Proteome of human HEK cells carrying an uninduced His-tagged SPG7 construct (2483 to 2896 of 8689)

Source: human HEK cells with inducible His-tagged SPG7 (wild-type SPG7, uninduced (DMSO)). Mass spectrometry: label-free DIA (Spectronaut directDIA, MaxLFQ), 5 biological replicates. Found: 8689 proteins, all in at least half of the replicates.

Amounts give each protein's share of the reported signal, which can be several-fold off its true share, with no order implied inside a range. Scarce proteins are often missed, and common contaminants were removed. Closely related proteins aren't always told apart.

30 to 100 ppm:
{"gene": "AARSD1", "name": "Alanyl-tRNA editing protein Aarsd1"}
{"gene": "AASS", "name": "Alpha-aminoadipic semialdehyde synthase, mitochondrial"}
{"gene": "ABI2", "name": "Abl interactor 2"}
{"gene": "ABLIM1", "name": "Actin-binding LIM protein 1"}
{"gene": "ACAA1", "name": "3-ketoacyl-CoA thiolase, peroxisomal"}
{"gene": "ACOT8", "name": "Acyl-coenzyme A thioesterase 8"}
{"gene": "AGFG1", "name": "Arf-GAP domain and FG repeat-containing protein 1"}
{"gene": "AGPAT2", "name": "1-acyl-sn-glycerol-3-phosphate acyltransferase beta"}
{"gene": "AK3", "name": "GTP:AMP phosphotransferase AK3, mitochondrial"}
{"gene": "AKAP17A", "name": "A-kinase anchor protein 17A"}
{"gene": "AKAP8L", "name": "A-kinase anchor protein 8-like"}
{"gene": "ALG1", "name": "Chitobiosyldiphosphodolichol beta-mannosyltransferase"}
{"gene": "AMMECR1", "name": "Nuclear protein AMMECR1"}
{"gene": "ANAPC5", "name": "Anaphase-promoting complex subunit 5"}
{"gene": "ANKFY1", "name": "Rabankyrin-5"}
{"gene": "ANKRD52", "name": "Serine/threonine-protein phosphatase 6 regulatory ankyrin repeat subunit C"}
{"gene": "AP1G1", "name": "AP-1 complex subunit gamma-1"}
{"gene": "ARAF", "name": "Serine/threonine-protein kinase A-Raf"}
{"gene": "ARHGAP1", "name": "Rho GTPase-activating protein 1"}
{"gene": "ARHGAP35", "name": "Rho GTPase-activating protein 35"}
{"gene": "ARHGEF12", "name": "Rho guanine nucleotide exchange factor 12"}
{"gene": "ARHGEF18", "name": "Rho guanine nucleotide exchange factor 18"}
{"gene": "ARHGEF7", "name": "Rho guanine nucleotide exchange factor 7"}
{"gene": "ARIH1", "name": "E3 ubiquitin-protein ligase ARIH1"}
{"gene": "ARK2N", "name": "Protein ARK2N"}
{"gene": "ATAD2", "name": "ATPase family AAA domain-containing protein 2"}
{"gene": "ATG7", "name": "Ubiquitin-like modifier-activating enzyme ATG7"}
{"gene": "ATG9A", "name": "Autophagy-related protein 9A"}
{"gene": "ATP2B4", "name": "Plasma membrane calcium-transporting ATPase 4"}
{"gene": "ATP6V0A2", "name": "V-type proton ATPase 116 kDa subunit a 2"}
{"gene": "BAIAP2", "name": "BAR/IMD domain-containing adapter protein 2"}
{"gene": "BCKDHA", "name": "2-oxoisovalerate dehydrogenase subunit alpha, mitochondrial"}
{"gene": "BCL10", "name": "B-cell lymphoma/leukemia 10"}
{"gene": "BOD1L1", "name": "Biorientation of chromosomes in cell division protein 1-like 1"}
{"gene": "BOLA2", "name": "BolA-like protein 2"}
{"gene": "BRAP", "name": "BRCA1-associated protein"}
{"gene": "BRD4", "name": "Bromodomain-containing protein 4"}
{"gene": "BTAF1", "name": "TATA-binding protein-associated factor 172"}
{"gene": "BUD13", "name": "BUD13 homolog"}
{"gene": "C5orf22", "name": "UPF0489 protein C5orf22"}
{"gene": "C9orf78", "name": "Splicing factor C9orf78"}
{"gene": "CAMK2D", "name": "Calcium/calmodulin-dependent protein kinase type II subunit delta"}
{"gene": "CAP2", "name": "Adenylyl cyclase-associated protein 2"}
{"gene": "CARNMT1", "name": "Carnosine N-methyltransferase"}
{"gene": "CCDC59", "name": "Thyroid transcription factor 1-associated protein 26"}
{"gene": "CCZ1B/CCZ1", "name": "Vacuolar fusion protein CCZ1 homolog B"}
{"gene": "CDC16", "name": "Cell division cycle protein 16 homolog"}
{"gene": "CDK4", "name": "Cyclin-dependent kinase 4"}
{"gene": "CEBPE", "name": "CCAAT/enhancer-binding protein epsilon"}
{"gene": "CEP55", "name": "Centrosomal protein of 55 kDa"}
{"gene": "CGN", "name": "Cingulin"}
{"gene": "CHMP2B", "name": "Charged multivesicular body protein 2b"}
{"gene": "CHMP6", "name": "Charged multivesicular body protein 6"}
{"gene": "CIZ1", "name": "Cip1-interacting zinc finger protein"}
{"gene": "CLGN", "name": "Calmegin"}
{"gene": "CLU", "name": "Clusterin"}
{"gene": "CNOT2", "name": "CCR4-NOT transcription complex subunit 2"}
{"gene": "CNOT8", "name": "CCR4-NOT transcription complex subunit 8"}
{"gene": "COQ6", "name": "Ubiquinone biosynthesis monooxygenase COQ6, mitochondrial"}
{"gene": "CPNE8", "name": "Copine-8"}
{"gene": "CRLF3", "name": "Cytokine receptor-like factor 3"}
{"gene": "CSNK1D", "name": "Casein kinase I isoform delta"}
{"gene": "CTCF", "name": "Transcriptional repressor CTCF"}
{"gene": "CTDNEP1", "name": "CTD nuclear envelope phosphatase 1"}
{"gene": "CTNNBL1", "name": "Beta-catenin-like protein 1"}
{"gene": "CTU2", "name": "Cytoplasmic tRNA 2-thiolation protein 2"}
{"gene": "CUL1", "name": "Cullin-1"}
{"gene": "CUX1", "name": "Homeobox protein cut-like 1"}
{"gene": "CWC27", "name": "Spliceosome-associated protein CWC27 homolog"}
{"gene": "DCAF13", "name": "DDB1- and CUL4-associated factor 13"}
{"gene": "DDX52", "name": "Probable ATP-dependent RNA helicase DDX52"}
{"gene": "DHX57", "name": "Putative ATP-dependent RNA helicase DHX57"}
{"gene": "DIDO1", "name": "Death-inducer obliterator 1"}
{"gene": "DIP2B", "name": "Disco-interacting protein 2 homolog B"}
{"gene": "DLGAP5", "name": "Disks large-associated protein 5"}
{"gene": "DMXL1", "name": "DmX-like protein 1"}
{"gene": "DNM1", "name": "Dynamin-1"}
{"gene": "DOCK7", "name": "Dedicator of cytokinesis protein 7"}
{"gene": "DSCC1", "name": "Sister chromatid cohesion protein DCC1"}
{"gene": "DTNA", "name": "Dystrobrevin alpha"}
{"gene": "DUS3L", "name": "tRNA-dihydrouridine(47) synthase [NAD(P)(+)]-like"}
{"gene": "DUSP12", "name": "Dual specificity protein phosphatase 12"}
{"gene": "DVL1", "name": "Segment polarity protein dishevelled homolog DVL-1"}
{"gene": "ECE1", "name": "Endothelin-converting enzyme 1"}
{"gene": "EDF1", "name": "Endothelial differentiation-related factor 1"}
{"gene": "EHMT2", "name": "Histone-lysine N-methyltransferase EHMT2"}
{"gene": "ELP2", "name": "Elongator complex protein 2"}
{"gene": "EMC4", "name": "ER membrane protein complex subunit 4"}
{"gene": "EMC9", "name": "ER membrane protein complex subunit 9"}
{"gene": "EPB41", "name": "Protein 4.1"}
{"gene": "EPHB2", "name": "Ephrin type-B receptor 2"}
{"gene": "EPS8", "name": "Epidermal growth factor receptor kinase substrate 8"}
{"gene": "ERAL1", "name": "GTPase Era, mitochondrial"}
{"gene": "ERCC2", "name": "General transcription and DNA repair factor IIH helicase subunit XPD"}
{"gene": "ERCC4", "name": "DNA repair endonuclease XPF"}
{"gene": "EXD2", "name": "Exonuclease 3'-5' domain-containing protein 2"}
{"gene": "EXOC2", "name": "Exocyst complex component 2"}
{"gene": "EXOC3", "name": "Exocyst complex component 3"}
{"gene": "EXOC6", "name": "Exocyst complex component 6"}
{"gene": "EYA3", "name": "Protein phosphatase EYA3"}
{"gene": "EZH2", "name": "Histone-lysine N-methyltransferase EZH2"}
{"gene": "FABP5", "name": "Fatty acid-binding protein 5"}
{"gene": "FAH", "name": "Fumarylacetoacetase"}
{"gene": "FARP1", "name": "FERM, ARHGEF and pleckstrin domain-containing protein 1"}
{"gene": "FKBP15", "name": "FK506-binding protein 15"}
{"gene": "FNTA", "name": "Protein farnesyltransferase/geranylgeranyltransferase type-1 subunit alpha"}
{"gene": "FSAF1", "name": "40S small subunit processome assembly factor 1"}
{"gene": "GAK", "name": "Cyclin-G-associated kinase"}
{"gene": "GALNT1", "name": "Polypeptide N-acetylgalactosaminyltransferase 1"}
{"gene": "GCA", "name": "Grancalcin"}
{"gene": "GDAP1", "name": "Ganglioside-induced differentiation-associated protein 1"}
{"gene": "GEMIN6", "name": "Gem-associated protein 6"}
{"gene": "GGA2", "name": "ADP-ribosylation factor-binding protein GGA2"}
{"gene": "GLB1L2", "name": "Beta-galactosidase-1-like protein 2"}
{"gene": "GLE1", "name": "mRNA export factor GLE1"}
{"gene": "GLRX", "name": "Glutaredoxin-1"}
{"gene": "GMDS", "name": "GDP-mannose 4,6 dehydratase"}
{"gene": "GNA13", "name": "Guanine nucleotide-binding protein subunit alpha-13"}
{"gene": "GNE", "name": "Bifunctional UDP-N-acetylglucosamine 2-epimerase/N-acetylmannosamine kinase"}
{"gene": "GOLM2", "name": "Protein GOLM2"}
{"gene": "GPALPP1", "name": "GPALPP motifs-containing protein 1"}
{"gene": "GPATCH11", "name": "G patch domain-containing protein 11"}
{"gene": "GPT2", "name": "Alanine aminotransferase 2"}
{"gene": "GPX1", "name": "Glutathione peroxidase 1"}
{"gene": "GRSF1", "name": "G-rich sequence factor 1"}
{"gene": "GTF2E2", "name": "Transcription initiation factor IIE subunit beta"}
{"gene": "GTSE1", "name": "G2 and S phase-expressed protein 1"}
{"gene": "GYS1", "name": "Glycogen [starch] synthase, muscle"}
{"gene": "H3C1/H3-3A/H3C15", "name": "Histone H3.1"}
{"gene": "HACD2", "name": "Very-long-chain (3R)-3-hydroxyacyl-CoA dehydratase 2"}
{"gene": "HADH", "name": "Hydroxyacyl-coenzyme A dehydrogenase, mitochondrial"}
{"gene": "HAUS3", "name": "HAUS augmin-like complex subunit 3"}
{"gene": "HAUS4", "name": "HAUS augmin-like complex subunit 4"}
{"gene": "HECTD3", "name": "E3 ubiquitin-protein ligase HECTD3"}
{"gene": "HIP1R", "name": "Huntingtin-interacting protein 1-related protein"}
{"gene": "HIRA", "name": "Protein HIRA"}
{"gene": "HLCS", "name": "Biotin--protein ligase"}
{"gene": "HMMR", "name": "Hyaluronan mediated motility receptor"}
{"gene": "HNRNPLL", "name": "Heterogeneous nuclear ribonucleoprotein L-like"}
{"gene": "HOOK3", "name": "Protein Hook homolog 3"}
{"gene": "HSDL2", "name": "Hydroxysteroid dehydrogenase-like protein 2"}
{"gene": "HSPA13", "name": "Heat shock 70 kDa protein 13"}
{"gene": "HSPA6", "name": "Heat shock 70 kDa protein 6"}
{"gene": "HTT", "name": "Huntingtin"}
{"gene": "IMP3", "name": "U3 small nucleolar ribonucleoprotein protein IMP3"}
{"gene": "INPPL1", "name": "Phosphatidylinositol 3,4,5-trisphosphate 5-phosphatase 2"}
{"gene": "INTS7", "name": "Integrator complex subunit 7"}
{"gene": "IPO8", "name": "Importin-8"}
{"gene": "IQCA1", "name": "Dynein regulatory complex protein 11"}
{"gene": "IQGAP2", "name": "Ras GTPase-activating-like protein IQGAP2"}
{"gene": "ISY1", "name": "Pre-mRNA-splicing factor ISY1 homolog"}
{"gene": "ITGA5", "name": "Integrin alpha-5"}
{"gene": "ITPR1", "name": "Inositol 1,4,5-trisphosphate-gated calcium channel ITPR1"}
{"gene": "ITSN1", "name": "Intersectin-1"}
{"gene": "JPT1", "name": "Jupiter microtubule associated homolog 1"}
{"gene": "KIF1B", "name": "Kinesin-like protein KIF1B"}
{"gene": "KIF21A", "name": "Kinesin-like protein KIF21A"}
{"gene": "KIFC1", "name": "Kinesin-like protein KIFC1"}
{"gene": "KNSTRN", "name": "Small kinetochore-associated protein"}
{"gene": "KPNA1", "name": "Importin subunit alpha-5"}
{"gene": "KRAS", "name": "GTPase KRas"}
{"gene": "LARP7", "name": "La-related protein 7"}
{"gene": "LCMT2", "name": "tRNA wybutosine-synthesizing protein 4"}
{"gene": "LEO1", "name": "RNA polymerase-associated protein LEO1"}
{"gene": "LIMS1", "name": "LIM and senescent cell antigen-like-containing domain protein 1"}
{"gene": "LIN7C", "name": "Protein lin-7 homolog C"}
{"gene": "LRRC57", "name": "Leucine-rich repeat-containing protein 57"}
{"gene": "LRRC8C", "name": "Volume-regulated anion channel subunit LRRC8C"}
{"gene": "LSM14A", "name": "Protein LSM14 homolog A"}
{"gene": "LSM14B", "name": "Protein LSM14 homolog B"}
{"gene": "LSM8", "name": "U6 snRNA-associated Sm-like protein LSm8"}
{"gene": "MAD1L1", "name": "Mitotic spindle assembly checkpoint protein MAD1"}
{"gene": "MAGT1", "name": "Dolichyl-diphosphooligosaccharide--protein glycosyltransferase subunit MAGT1"}
{"gene": "MAIP1", "name": "m-AAA protease-interacting protein 1, mitochondrial"}
{"gene": "MALT1", "name": "Mucosa-associated lymphoid tissue lymphoma translocation protein 1"}
{"gene": "MAP2K4", "name": "Dual specificity mitogen-activated protein kinase kinase 4"}
{"gene": "MAP2K7", "name": "Dual specificity mitogen-activated protein kinase kinase 7"}
{"gene": "MAP7", "name": "Ensconsin"}
{"gene": "MAP7D2", "name": "MAP7 domain-containing protein 2"}
{"gene": "MAP7D3", "name": "MAP7 domain-containing protein 3"}
{"gene": "MARK2", "name": "Serine/threonine-protein kinase MARK2"}
{"gene": "MAST1", "name": "Microtubule-associated serine/threonine-protein kinase 1"}
{"gene": "MBD1", "name": "Methyl-CpG-binding domain protein 1"}
{"gene": "MED12", "name": "Mediator of RNA polymerase II transcription subunit 12"}
{"gene": "MED14", "name": "Mediator of RNA polymerase II transcription subunit 14"}
{"gene": "MED16", "name": "Mediator of RNA polymerase II transcription subunit 16"}
{"gene": "MED23", "name": "Mediator of RNA polymerase II transcription subunit 23"}
{"gene": "MICAL3", "name": "[F-actin]-monooxygenase MICAL3"}
{"gene": "MICU2", "name": "Calcium uptake protein 2, mitochondrial"}
{"gene": "MINPP1", "name": "Multiple inositol polyphosphate phosphatase 1"}
{"gene": "MORF4L2", "name": "Mortality factor 4-like protein 2"}
{"gene": "MPP2", "name": "MAGUK p55 subfamily member 2"}
{"gene": "MPV17L2", "name": "Mpv17-like protein 2"}
{"gene": "MRPL10", "name": "Large ribosomal subunit protein uL10m"}
{"gene": "MRPL16", "name": "Large ribosomal subunit protein uL16m"}
{"gene": "MRPL18", "name": "Large ribosomal subunit protein uL18m"}
{"gene": "MRPL43", "name": "Large ribosomal subunit protein mL43"}
{"gene": "MRPS27", "name": "Small ribosomal subunit protein mS27"}
{"gene": "MRPS31", "name": "Small ribosomal subunit protein mS31"}
{"gene": "MTHFS", "name": "5-formyltetrahydrofolate cyclo-ligase"}
{"gene": "MTMR1", "name": "Phosphatidylinositol-3-phosphate phosphatase MTMR1"}
{"gene": "MTMR2", "name": "Phosphatidylinositol-3,5-bisphosphate 3-phosphatase MTMR2"}
{"gene": "MTX2", "name": "Metaxin-2"}
{"gene": "MVD", "name": "Diphosphomevalonate decarboxylase"}
{"gene": "MYADM", "name": "Myeloid-associated differentiation marker"}
{"gene": "MYO1E", "name": "Unconventional myosin-Ie"}
{"gene": "NAA35", "name": "N-alpha-acetyltransferase 35, NatC auxiliary subunit"}
{"gene": "NAXE", "name": "NAD(P)H-hydrate epimerase"}
{"gene": "NCK1", "name": "SH2/SH3 adapter protein NCK1"}
{"gene": "NDUFA7", "name": "NADH dehydrogenase [ubiquinone] 1 alpha subcomplex subunit 7"}
{"gene": "NDUFAF2", "name": "NADH dehydrogenase [ubiquinone] 1 alpha subcomplex assembly factor 2"}
{"gene": "NDUFB4", "name": "NADH dehydrogenase [ubiquinone] 1 beta subcomplex subunit 4"}
{"gene": "NEDD4L", "name": "E3 ubiquitin-protein ligase NEDD4-like"}
{"gene": "NELFCD", "name": "Negative elongation factor C/D"}
{"gene": "NFS1", "name": "Cysteine desulfurase"}
{"gene": "NHERF2", "name": "Na(+)/H(+) exchange regulatory cofactor NHE-RF2"}
{"gene": "NIF3L1", "name": "NIF3-like protein 1"}
{"gene": "NIT1", "name": "Deaminated glutathione amidase"}
{"gene": "NOB1", "name": "RNA-binding protein NOB1"}
{"gene": "NOL6", "name": "Nucleolar protein 6"}
{"gene": "NOL9", "name": "Polynucleotide 5'-hydroxyl-kinase NOL9"}
{"gene": "NOP9", "name": "Nucleolar protein 9"}
{"gene": "NPLOC4", "name": "Nuclear protein localization protein 4 homolog"}
{"gene": "NSD2", "name": "Histone-lysine N-methyltransferase NSD2"}
{"gene": "NSUN4", "name": "5-cytosine rRNA methyltransferase NSUN4"}
{"gene": "NUCB1", "name": "Nucleobindin-1"}
{"gene": "NUF2", "name": "Kinetochore protein Nuf2"}
{"gene": "NUMB", "name": "Protein numb homolog"}
{"gene": "NUP43", "name": "Nucleoporin Nup43"}
{"gene": "OCIAD2", "name": "OCIA domain-containing protein 2"}
{"gene": "OGA", "name": "Protein O-GlcNAcase"}
{"gene": "ORC5", "name": "Origin recognition complex subunit 5"}
{"gene": "OSBPL11", "name": "Oxysterol-binding protein-related protein 11"}
{"gene": "OSGEP", "name": "tRNA N6-adenosine threonylcarbamoyltransferase"}
{"gene": "OTUD6B", "name": "Deubiquitinase OTUD6B"}
{"gene": "OTULIN", "name": "Ubiquitin thioesterase otulin"}
{"gene": "PAAF1", "name": "Proteasomal ATPase-associated factor 1"}
{"gene": "PALD1", "name": "Paladin"}
{"gene": "PALM2AKAP2", "name": "PALM2-AKAP2 fusion protein"}
{"gene": "PATL1", "name": "Protein PAT1 homolog 1"}
{"gene": "PBXIP1", "name": "Pre-B-cell leukemia transcription factor-interacting protein 1"}
{"gene": "PCDH7", "name": "Protocadherin-7"}
{"gene": "PCID2", "name": "PCI domain-containing protein 2"}
{"gene": "PCK2", "name": "Phosphoenolpyruvate carboxykinase [GTP], mitochondrial"}
{"gene": "PCNT", "name": "Pericentrin"}
{"gene": "PDCD2", "name": "Programmed cell death protein 2"}
{"gene": "PDCL3", "name": "Phosducin-like protein 3"}
{"gene": "PDF", "name": "Peptide deformylase, mitochondrial"}
{"gene": "PDK1", "name": "[Pyruvate dehydrogenase (acetyl-transferring)] kinase isozyme 1, mitochondrial"}
{"gene": "PDPK1", "name": "3-phosphoinositide-dependent protein kinase 1"}
{"gene": "PDPR", "name": "Pyruvate dehydrogenase phosphatase regulatory subunit, mitochondrial"}
{"gene": "PDXP", "name": "Chronophin"}
{"gene": "PFKFB2", "name": "6-phosphofructo-2-kinase/fructose-2,6-bisphosphatase 2"}
{"gene": "PGGT1B", "name": "Geranylgeranyl transferase type-1 subunit beta"}
{"gene": "PGM3", "name": "Phosphoacetylglucosamine mutase"}
{"gene": "PGRMC1", "name": "Membrane-associated progesterone receptor component 1"}
{"gene": "PHF10", "name": "PHD finger protein 10"}
{"gene": "PHF3", "name": "PHD finger protein 3"}
{"gene": "PHRF1", "name": "PHD and RING finger domain-containing protein 1"}
{"gene": "PI4K2A", "name": "Phosphatidylinositol 4-kinase type 2-alpha"}
{"gene": "PIK3R4", "name": "Phosphoinositide 3-kinase regulatory subunit 4"}
{"gene": "PIPSL", "name": "Putative PIP5K1A and PSMD4-like protein"}
{"gene": "PLCG1", "name": "1-phosphatidylinositol 4,5-bisphosphate phosphodiesterase gamma-1"}
{"gene": "PLIN3", "name": "Perilipin-3"}
{"gene": "PML", "name": "Protein PML"}
{"gene": "PMVK", "name": "Phosphomevalonate kinase"}
{"gene": "POLD3", "name": "DNA polymerase delta subunit 3"}
{"gene": "POLR1G", "name": "DNA-directed RNA polymerase I subunit RPA34"}
{"gene": "POLR3B", "name": "DNA-directed RNA polymerase III subunit RPC2"}
{"gene": "POLR3G", "name": "DNA-directed RNA polymerase III subunit RPC7"}
{"gene": "POMGNT2", "name": "Protein O-linked-mannose beta-1,4-N-acetylglucosaminyltransferase 2"}
{"gene": "POP4", "name": "Ribonuclease P protein subunit p29"}
{"gene": "PPFIA1", "name": "Liprin-alpha-1"}
{"gene": "PPFIBP1", "name": "Liprin-beta-1"}
{"gene": "PPIL2", "name": "RING-type E3 ubiquitin-protein ligase PPIL2"}
{"gene": "PPM1A", "name": "Protein phosphatase 1A"}
{"gene": "PPM1F", "name": "Protein phosphatase 1F"}
{"gene": "PPP1R9B", "name": "Neurabin-2"}
{"gene": "PPP3CA", "name": "Protein phosphatase 3 catalytic subunit alpha"}
{"gene": "PPP4R2", "name": "Serine/threonine-protein phosphatase 4 regulatory subunit 2"}
{"gene": "PPP4R3B", "name": "Serine/threonine-protein phosphatase 4 regulatory subunit 3B"}
{"gene": "PPWD1", "name": "Peptidylprolyl isomerase domain and WD repeat-containing protein 1"}
{"gene": "PRIM1", "name": "DNA primase small subunit"}
{"gene": "PRKAA1", "name": "5'-AMP-activated protein kinase catalytic subunit alpha-1"}
{"gene": "PRKAR1A", "name": "cAMP-dependent protein kinase type I-alpha regulatory subunit"}
{"gene": "PRKD2", "name": "Serine/threonine-protein kinase D2"}
{"gene": "PROSER2", "name": "Proline and serine-rich protein 2"}
{"gene": "PRXL2A", "name": "Peroxiredoxin-like 2A"}
{"gene": "PSMD8", "name": "26S proteasome non-ATPase regulatory subunit 8"}
{"gene": "PSMD9", "name": "26S proteasome non-ATPase regulatory subunit 9"}
{"gene": "PSME3IP1", "name": "PSME3-interacting protein"}
{"gene": "PTK2", "name": "Focal adhesion kinase 1"}
{"gene": "PTPN13", "name": "Tyrosine-protein phosphatase non-receptor type 13"}
{"gene": "PTPN23", "name": "Tyrosine-protein phosphatase non-receptor type 23"}
{"gene": "PTPRG", "name": "Receptor-type tyrosine-protein phosphatase gamma"}
{"gene": "PVR", "name": "Poliovirus receptor"}
{"gene": "QTRT2", "name": "Queuine tRNA-ribosyltransferase accessory subunit 2"}
{"gene": "RAB34", "name": "Ras-related protein Rab-34"}
{"gene": "RAB4A", "name": "Ras-related protein Rab-4A"}
{"gene": "RAB8B", "name": "Ras-related protein Rab-8B"}
{"gene": "RABEP1", "name": "Rab GTPase-binding effector protein 1"}
{"gene": "RABEP2", "name": "Rab GTPase-binding effector protein 2"}
{"gene": "RABGAP1", "name": "Rab GTPase-activating protein 1"}
{"gene": "RABL3", "name": "Rab-like protein 3"}
{"gene": "RANBP10", "name": "Ran-binding protein 10"}
{"gene": "RBM33", "name": "RNA-binding protein 33"}
{"gene": "RCCD1", "name": "RCC1 domain-containing protein 1"}
{"gene": "RELCH", "name": "RAB11-binding protein RELCH"}
{"gene": "RIOK2", "name": "Serine/threonine-protein kinase RIO2"}
{"gene": "RNASEH2A", "name": "Ribonuclease H2 subunit A"}
{"gene": "RNGTT", "name": "mRNA-capping enzyme"}
{"gene": "RPA3", "name": "Replication protein A 14 kDa subunit"}
{"gene": "RPL21", "name": "Large ribosomal subunit protein eL21"}
{"gene": "RPL36A", "name": "Large ribosomal subunit protein eL42"}
{"gene": "RPS19BP1", "name": "Active regulator of SIRT1"}
{"gene": "RSF1", "name": "Remodeling and spacing factor 1"}
{"gene": "RTF2", "name": "Replication termination factor 2"}
{"gene": "SALL2", "name": "Sal-like protein 2"}
{"gene": "SCCPDH", "name": "Saccharopine dehydrogenase-like oxidoreductase"}
{"gene": "SCYL2", "name": "SCY1-like protein 2"}
{"gene": "SESN2", "name": "Sestrin-2"}
{"gene": "SFXN4", "name": "Sideroflexin-4"}
{"gene": "SH3GLB1", "name": "Endophilin-B1"}
{"gene": "SIRT1", "name": "NAD-dependent protein deacetylase sirtuin-1"}
{"gene": "SLC25A10", "name": "Mitochondrial dicarboxylate carrier"}
{"gene": "SLC25A21", "name": "Mitochondrial 2-oxodicarboxylate carrier"}
{"gene": "SLC27A4", "name": "Long-chain fatty acid transport protein 4"}
{"gene": "SLC30A9", "name": "Proton-coupled zinc antiporter SLC30A9, mitochondrial"}
{"gene": "SLC35F6", "name": "Solute carrier family 35 member F6"}
{"gene": "SLC39A14", "name": "Metal cation symporter ZIP14"}
{"gene": "SLMAP", "name": "Sarcolemmal membrane-associated protein"}
{"gene": "SMG8", "name": "Nonsense-mediated mRNA decay factor SMG8"}
{"gene": "SMG9", "name": "Nonsense-mediated mRNA decay factor SMG9"}
{"gene": "SMN1", "name": "Survival motor neuron protein"}
{"gene": "SMNDC1", "name": "Survival of motor neuron-related-splicing factor 30"}
{"gene": "SMYD5", "name": "Protein-lysine N-trimethyltransferase SMYD5"}
{"gene": "SNX17", "name": "Sorting nexin-17"}
{"gene": "SORBS3", "name": "Vinexin"}
{"gene": "SPG21", "name": "Maspardin"}
{"gene": "SPG7", "name": "Mitochondrial inner membrane m-AAA protease component paraplegin"}
{"gene": "SRA1", "name": "Steroid receptor RNA activator 1"}
{"gene": "SRCAP", "name": "Helicase SRCAP"}
{"gene": "SRRM1", "name": "Serine/arginine repetitive matrix protein 1"}
{"gene": "STAMBP", "name": "STAM-binding protein"}
{"gene": "STARD3NL", "name": "STARD3 N-terminal-like protein"}
{"gene": "STIM1", "name": "Stromal interaction molecule 1"}
{"gene": "STK10", "name": "Serine/threonine-protein kinase 10"}
{"gene": "STK24", "name": "Serine/threonine-protein kinase 24"}
{"gene": "STRN", "name": "Striatin"}
{"gene": "STXBP4", "name": "Syntaxin-binding protein 4"}
{"gene": "SUCLG1", "name": "Succinate--CoA ligase [ADP/GDP-forming] subunit alpha, mitochondrial"}
{"gene": "SUMF2", "name": "Inactive C-alpha-formylglycine-generating enzyme 2"}
{"gene": "SUN1", "name": "SUN domain-containing protein 1"}
{"gene": "SUPV3L1", "name": "ATP-dependent RNA helicase SUPV3L1, mitochondrial"}
{"gene": "SWAP70", "name": "Switch-associated protein 70"}
{"gene": "TACC1", "name": "Transforming acidic coiled-coil-containing protein 1"}
{"gene": "TAOK1", "name": "Serine/threonine-protein kinase TAO1"}
{"gene": "TARBP1", "name": "tRNA (guanosine(18)-2'-O)-methyltransferase TARBP1"}
{"gene": "TBC1D13", "name": "TBC1 domain family member 13"}
{"gene": "TBC1D5", "name": "TBC1 domain family member 5"}
{"gene": "TBC1D9B", "name": "TBC1 domain family member 9B"}
{"gene": "TGOLN2", "name": "Trans-Golgi network integral membrane protein 2"}
{"gene": "THNSL1", "name": "Threonine synthase-like 1"}
{"gene": "THOC3", "name": "THO complex subunit 3"}
{"gene": "THOC7", "name": "THO complex subunit 7"}
{"gene": "THUMPD3", "name": "tRNA (guanine(6)-N(2))-methyltransferase THUMP3"}
{"gene": "TIA1", "name": "Cytotoxic granule associated RNA binding protein TIA1"}
{"gene": "TIMM13", "name": "Mitochondrial import inner membrane translocase subunit Tim13"}
{"gene": "TIPIN", "name": "TIMELESS-interacting protein"}
{"gene": "TM9SF3", "name": "Transmembrane 9 superfamily member 3"}
{"gene": "TMEM165", "name": "Putative divalent cation/proton antiporter TMEM165"}
{"gene": "TMEM209", "name": "Transmembrane protein 209"}
{"gene": "TMOD3", "name": "Tropomodulin-3"}
{"gene": "TMX4", "name": "Thioredoxin-related transmembrane protein 4"}
{"gene": "TONSL", "name": "Tonsoku-like protein"}
{"gene": "TOR1A", "name": "Torsin-1A"}
{"gene": "TRAF2", "name": "TNF receptor-associated factor 2"}
{"gene": "TRIOBP", "name": "TRIO and F-actin-binding protein"}
{"gene": "TRIP4", "name": "Activating signal cointegrator 1"}
{"gene": "TRMU", "name": "Mitochondrial tRNA-specific 2-thiouridylase 1"}
{"gene": "TSC2", "name": "Tuberin"}
{"gene": "TSFM", "name": "Elongation factor Ts, mitochondrial"}
{"gene": "TTC13", "name": "Tetratricopeptide repeat protein 13"}
{"gene": "TTC19", "name": "Tetratricopeptide repeat protein 19, mitochondrial"}
{"gene": "TTF2", "name": "Transcription termination factor 2"}
{"gene": "TTK", "name": "Dual specificity protein kinase TTK"}
{"gene": "UBE4B", "name": "Ubiquitin conjugation factor E4 B"}
{"gene": "UBQLN4", "name": "Ubiquilin-4"}
{"gene": "UBR5", "name": "E3 ubiquitin-protein ligase UBR5"}
{"gene": "UBTF", "name": "Nucleolar transcription factor 1"}
{"gene": "UBXN4", "name": "UBX domain-containing protein 4"}
{"gene": "UCKL1", "name": "Uridine-cytidine kinase-like 1"}
{"gene": "UPF2", "name": "Regulator of nonsense transcripts 2"}
{"gene": "USP19", "name": "Ubiquitin carboxyl-terminal hydrolase 19"}
{"gene": "USP36", "name": "Ubiquitin carboxyl-terminal hydrolase 36"}
{"gene": "USP8", "name": "Ubiquitin carboxyl-terminal hydrolase 8"}
{"gene": "UTP4", "name": "U3 small nucleolar RNA-associated protein 4 homolog"}
{"gene": "VASP", "name": "Vasodilator-stimulated phosphoprotein"}
{"gene": "VIRMA", "name": "Protein virilizer homolog"}
{"gene": "VPS13C", "name": "Intermembrane lipid transfer protein VPS13C"}
{"gene": "VPS36", "name": "Vacuolar protein-sorting-associated protein 36"}
{"gene": "VWA8", "name": "von Willebrand factor A domain-containing protein 8"}
{"gene": "WDHD1", "name": "WD repeat and HMG-box DNA-binding protein 1"}
{"gene": "WDR48", "name": "WD repeat-containing protein 48"}
{"gene": "WDR62", "name": "WD repeat-containing protein 62"}
{"gene": "WIZ", "name": "Protein Wiz"}
{"gene": "XPO4", "name": "Exportin-4"}
{"gene": "XRN1", "name": "5'-3' exoribonuclease 1"}
{"gene": "XXYLT1", "name": "Xyloside xylosyltransferase 1"}
{"gene": "ZCRB1", "name": "Zinc finger CCHC-type and RNA-binding motif-containing protein 1"}
{"gene": "ZMYND8", "name": "MYND-type zinc finger-containing chromatin reader ZMYND8"}
{"gene": "ZNF622", "name": "Cytoplasmic 60S subunit biogenesis factor ZNF622"}
{"gene": "ZNF687", "name": "Zinc finger protein 687"}
{"gene": "ZW10", "name": "Centromere/kinetochore protein zw10 homolog"}